== PC 16:0_22:3 ==

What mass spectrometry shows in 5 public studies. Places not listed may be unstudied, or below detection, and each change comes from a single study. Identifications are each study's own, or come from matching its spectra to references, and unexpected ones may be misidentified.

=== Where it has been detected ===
* right ventricle (Ovis aries); 2 studies
* tongue (Homo sapiens); 1 study
* bone (Homo sapiens); 1 study
* embryonic fibroblasts (Mus musculus); 1 study